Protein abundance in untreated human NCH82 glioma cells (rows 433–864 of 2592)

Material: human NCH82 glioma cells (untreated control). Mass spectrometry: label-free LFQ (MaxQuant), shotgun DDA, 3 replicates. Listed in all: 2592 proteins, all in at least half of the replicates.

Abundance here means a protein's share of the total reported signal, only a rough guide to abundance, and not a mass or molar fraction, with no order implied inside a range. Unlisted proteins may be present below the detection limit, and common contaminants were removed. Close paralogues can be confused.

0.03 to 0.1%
ABCE1 [P61221]
ABCF2 [Q9UG63]
ACO2 [Q99798]
ALDH18A1 [P54886]
AP2A1 [O95782]
ARCN1 [P48444]
ARF1/ARF3 [P84077]
ATAD3A [Q9NVI7]
ATP1B1 [P05026]
BCAT1 [P54687]
CAPN1 [P07384]
CAPRIN1 [Q14444]
CAV1 [Q03135]
CLIC1 [O00299]
COL12A1 [Q99715]
CPNE1 [Q99829]
CPOX [P36551]
DDB1 [Q16531]
DHRS2 [Q13268]
DLST [P36957]
DNM2 [P50570]
ECPAS [Q5VYK3]
EIF2S1 [P05198]
EIF2S2 [P20042]
EIF3D [O15371]
EIF3F [O00303]
ELOB [Q15370]
ERP44 [Q9BS26]
ESD [P10768]
FEN1 [P39748]
FH [P07954]
FKBP9 [O95302]
FUBP3 [Q96I24]
GLUD1/GLUD2 [P00367]
GOT1 [P17174]
H3C15 [Q71DI3]
HEXB [P07686]
HINT1 [P49773]
HNRNPF [P52597]
HNRNPUL1 [Q9BUJ2]
HPRT1 [P00492]
HSD17B10 [Q99714]
HSD17B4 [P51659]
ITGA5 [P08648]
ITGAV [P06756]
KIFC1 [Q9BW19]
LASP1 [Q14847]
LMAN1 [P49257]
LTA4H [P09960]
MCM6 [Q14566]
MOGS [Q13724]
NACA [Q13765]
NCBP1 [Q09161]
NOP56 [O00567]
NSF [P46459]
PAK2 [Q13177]
PCNA [P12004]
PFKP [Q01813]
PFN2 [P35080]
PGRMC1 [O00264]
PGRMC2 [O15173]
POFUT1 [Q9H488]
PPP2CA [P67775]
PRDX5 [P30044]
PRDX6 [P30041]
PSMC5 [P62195]
RAB6A/RAB6B [P20340]
RALY [Q9UKM9]
RANBP1 [P43487]
RCC1 [P18754]
RCC2 [Q9P258]
RNH1 [P13489]
RNPEP [Q9H4A4]
RPS17 [P08708]
RPS20 [P60866]
RPS27L/RPS27 [Q71UM5]
SCP2 [P22307]
SF3A1 [Q15459]
SOD1 [P00441]
SPTBN1 [Q01082]
SRP72 [O76094]
SSR4 [P51571]
STAT1 [P42224]
STT3A [P46977]
TMED10 [P49755]
TOMM70 [O94826]
TRIM4 [Q9C037]
TRIP6 [Q15654]
TUBA1C [Q9BQE3]
TUBA4A [P68366]
TXNDC17 [Q9BRA2]
U2AF1/U2AF1L4 [Q01081]
UBQLN1 [Q9UMX0]
UQCRC1 [P31930]
USP5 [P45974]
VASP [P50552]
VAT1 [Q99536]
VDAC3 [Q9Y277]
XPO1 [O14980]
XRN2 [Q9H0D6]
YWHAZ [P63104]

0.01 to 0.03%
ACAA2 [P42765]
ACAT1 [P24752]
ACOT7 [O00154]
ACSL3 [O95573]
ACTL6A [O96019]
ADAR [P55265]
ADH5 [P11766]
ADSS2 [P30520]
AGPS [O00116]
AIFM1 [O95831]
AIMP1 [Q12904]
AK1 [P00568]
AKR1A1 [P14550]
ALCAM [Q13740]
ALDH2 [P05091]
ALDH7A1 [P49419]
ALDH9A1 [P49189]
ALDOC [P09972]
ALYREF [Q86V81]
AMPD2 [Q01433]
ANXA7 [P20073]
AP1M1 [Q9BXS5]
AP2M1 [Q96CW1]
APEH [P13798]
API5 [Q9BZZ5]
ARHGAP1 [Q07960]
ARHGEF1 [Q92888]
ARHGEF2 [Q92974]
ARPC1A [Q92747]
ARPC1B [O15143]
ARPC5 [O15511]
ASPH [Q12797]
ATL3 [Q6DD88]
ATP2A2 [P16615]
ATP6V1A [P38606]
ATXN2L [Q8WWM7]
BAG6 [P46379]
BLMH [Q13867]
BLVRA [P53004]
BRIX1 [Q8TDN6]
BSG [P35613]
BUB3 [O43684]
CALM3/CALM2/CALM1 [P0DP25]
CANX [P27824]
CAPG [P40121]
CAPN2 [P17655]
CAPNS1 [P04632]
CAPZA2 [P47755]
CAT [P04040]
CAVIN1 [Q6NZI2]
CCDC47 [Q96A33]
CCS [O14618]
CD59 [P13987]
CDC5L [Q99459]
CDK6 [Q00534]
CHORDC1 [Q9UHD1]
CIRBP [Q14011]
CKAP5 [Q14008]
CNOT1 [A5YKK6]
COL5A1 [P20908]
COL6A2 [P12110]
CORO1A [P31146]
CRK [P46108]
CS [O75390]
CSNK2A1/CSNK2A3 [P68400]
CTH [P32929]
CTNNA1 [P35221]
CTNNB1 [P35222]
CTNND1 [O60716]
CTTN [Q14247]
CUL4B [Q13620]
CYCS [P99999]
CYP1B1 [Q16678]
DAZAP1 [Q96EP5]
DBNL [Q9UJU6]
DDX18 [Q9NVP1]
DDX21 [Q9NR30]
DDX42 [Q86XP3]
DDX6 [P26196]
DFFA [O00273]
DIAPH1 [O60610]
DIS3 [Q9Y2L1]
DLD [P09622]
DNAJB1 [P25685]
DNAJC7 [Q99615]
DNM1L [O00429]
DNPEP [Q9ULA0]
DPM1 [O60762]
DSTN [P60981]
DUT [P33316]
DYNC1LI1 [Q9Y6G9]
ECH1 [Q13011]
EGFR [P00533]
EIF1AX/EIF1AY [P47813]
EIF2A [Q9BY44]
EIF2AK2 [P19525]
EIF2B3 [Q9NR50]
EIF4A3 [P38919]
EIF4E [P06730]
EIF5 [P55010]
ELAC2 [Q9BQ52]
ERAP1 [Q9NZ08]
ERLIN2 [O94905]
ERP29 [P30040]
ETFA [P13804]
EXOSC10 [Q01780]
FAF2 [Q96CS3]
FAM120A [Q9NZB2]
FARSA [Q9Y285]
FARSB [Q9NSD9]
FERMT2 [Q96AC1]
FHL2 [Q14192]
FKBP2 [P26885]
FKBP3 [Q00688]
FLII [Q13045]
FNDC3B [Q53EP0]
FXR1 [P51114]
GALNT2 [Q10471]
GBE1 [Q04446]
GBF1 [Q92538]
GBP1 [P32455]
GDI1 [P31150]
GET3 [O43681]
GFM1 [Q96RP9]
GFPT1 [Q06210]
GFUS [Q13630]
GLB1 [P16278]
GLG1 [Q92896]
GNL3 [Q9BVP2]
GNS [P15586]
GRWD1 [Q9BQ67]
GSPT1 [P15170]
GSTP1 [P09211]
GTPBP4 [Q9BZE4]
H2BC13/H2BC14/H2BC15/… [Q99880]
HADHB [P55084]
HARS1 [P12081]
HEXA [P06865]
HNRNPH3 [P31942]
HNRNPUL2 [Q1KMD3]
HSP90AB2P [Q58FF8]
IDH2 [P48735]
IDH3A [P50213]
IGF2BP3 [O00425]
ILK [Q13418]
IMMT [Q16891]
IPO4 [Q8TEX9]
IPO7 [O95373]
ITGA3 [P26006]
KPNA4 [O00629]
LAMC1 [P11047]
LARP1 [Q6PKG0]
LIMA1 [Q9UHB6]
LIMS1 [P48059]
LMNB1 [P20700]
LMNB2 [Q03252]
LOX [P28300]
LPP [Q93052]
LRPPRC [P42704]
LRRC15 [Q8TF66]
LSS [P48449]
MAGED2 [Q9UNF1]
MAPRE1 [Q15691]
MAT2B [Q9NZL9]
MCM2 [P49736]
MCM3 [P25205]
MCM5 [P33992]
METAP2 [P50579]
MLEC [Q14165]
MMP14 [P50281]
MTPN [P58546]
MTREX [P42285]
MYBBP1A [Q9BQG0]
MYG1 [Q9HB07]
NAA10 [P41227]
NAA15 [Q9BXJ9]
NAGK [Q9UJ70]
NAP1L1 [P55209]
NCAPD2 [Q15021]
NDRG1 [Q92597]
NDUFS1 [P28331]
NIT2 [Q9NQR4]
NMT1 [P30419]
NOP58 [Q9Y2X3]
NPLOC4 [Q8TAT6]
NQO1 [P15559]
NRDC [O43847]
NSFL1C [Q9UNZ2]
OXCT1 [P55809]
OXSR1 [O95747]
P3H3 [Q8IVL6]
P3H4 [Q92791]
PAFAH1B1 [P43034]
PARVA [Q9NVD7]
PCOLCE [Q15113]
PDHB [P11177]
PDIA5 [Q14554]
PDLIM5 [Q96HC4]
PDXDC1 [Q6P996]
PEPD [P12955]
PFDN2 [Q9UHV9]
PGAM1 [P18669]
PHB1 [P35232]
PICALM [Q13492]
PITRM1 [Q5JRX3]
PMPCB [O75439]
PNP [P00491]
POLA1 [P09884]
PON2 [Q15165]
POR [P16435]
PPIC [P45877]
PPME1 [Q9Y570]
PPP1CB [P62140]
PPP2R2A [P63151]
PPP3CA [Q08209]
PRDX2 [P32119]
PRDX3 [P30048]
PREP [P48147]
PRKAR1A [P10644]
PRKCSH [P14314]
PRMT5 [O14744]
PRPF4 [O43172]
PRPS1 [P60891]
PRRC1 [Q96M27]
PSMA2 [P25787]
PSMA3 [P25788]
PSMB5 [P28074]
PSMC3 [P17980]
PSMC6 [P62333]
PSMD14 [O00487]
PSMD6 [Q15008]
PSMD7 [P51665]
PUF60 [Q9UHX1]
PYGL [P06737]
RAB11B/RAB11A [Q15907]
RAB14 [P61106]
RAB5A [P20339]
RAC1 [P63000]
RAD23B [P54727]
RAE1 [P78406]
RALA/RALB [P11233]
RANBP2 [P49792]
RBM14 [Q96PK6]
RBM3 [P98179]
RPL13A/RPL13AP3 [P40429]
RPL21 [P46778]
RPL23A [P62750]
RPL24 [P83731]
RPL37A [P61513]
RPL8 [P62917]
RPLP2 [P05387]
RPS13 [P62277]
RPS19 [P39019]
RPS5 [P46782]
RRP12 [Q5JTH9]
RTN4 [Q9NQC3]
SAE1 [Q9UBE0]
SAMM50 [Q9Y512]
SBDS [Q9Y3A5]
SCARB2 [Q14108]
SCRN1 [Q12765]
SDHA [P31040]
SEC13 [P55735]
SEC23IP [Q9Y6Y8]
SEC24A [O95486]
SEC24C [P53992]
SEPTIN11 [Q9NVA2]
SF3A3 [Q12874]
SGTA [O43765]
SH3KBP1 [Q96B97]
SLC1A5 [Q15758]
SLC25A13 [Q9UJS0]
SLC2A1 [P11166]
SMS [P52788]
SNRPA [P09012]
SNRPB/SNRPN [P14678]
SNRPD2 [P62316]
SNX1 [Q13596]
SNX2 [O60749]
SOD2 [P04179]
SRP54 [P61011]
SRP68 [Q9UHB9]
SRPRA [P08240]
SSB [P05455]
SSR1 [P43307]
STAT3 [P40763]
STAU1 [O95793]
SUGT1 [Q9Y2Z0]
SUMF2 [Q8NBJ7]
SUN2 [Q9UH99]
SURF4 [O15260]
SYPL1 [Q16563]
TALDO1 [P37837]
TARDBP [Q13148]
TGFB1I1 [O43294]
THBS1 [P07996]
THOP1 [P52888]
TICAM2/TMED7 [Q86XR7]
TIMM44 [O43615]
TM9SF2 [Q99805]
TMED9 [Q9BVK6]
TMOD3 [Q9NYL9]
TMPO [P42166]
TMX1 [Q9H3N1]
TMX3 [Q96JJ7]
TNKS1BP1 [Q9C0C2]
TOMM34 [Q15785]
TOMM40 [O96008]
TRAP1 [Q12931]
TUBA3E [Q6PEY2]
TWF1 [Q12792]
TWF2 [Q6IBS0]
TXNDC12 [O95881]
TXNL1 [O43396]
TXNRD1 [Q16881]
U2AF2 [P26368]
UBA6 [A0AVT1]
UBAP2L [Q14157]
UBE2M [P61081]
UBE2V1/UBE2V2 [Q13404]
UBE2Z [Q9H832]
UBR4 [Q5T4S7]
UFD1 [Q92890]
UPF1 [Q92900]
USP14 [P54578]
USP9X/USP9Y [Q93008]
VAPB [O95292]
YKT6 [O15498]
ZC3HAV1 [Q7Z2W4]
ZMPSTE24 [O75844]
ZPR1 [O75312]